== Oryza sativa Os03g0305500 protein (Os03g0305500) ==

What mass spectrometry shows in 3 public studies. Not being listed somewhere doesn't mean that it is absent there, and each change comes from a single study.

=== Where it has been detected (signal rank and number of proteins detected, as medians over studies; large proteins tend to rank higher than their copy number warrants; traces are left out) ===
- seed | no. 930 of 6000 (1 study)
- leaf | no. 1400 of 7700 (2 studies, 1200 to 1700)

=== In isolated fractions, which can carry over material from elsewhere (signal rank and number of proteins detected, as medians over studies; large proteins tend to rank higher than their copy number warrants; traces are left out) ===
- mature grain, starch granules | no. 280 of 1200 (1 study)

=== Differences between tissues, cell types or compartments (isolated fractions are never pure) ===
- seed vs leaf — Oryza sativa — 1.5× higher (n=3)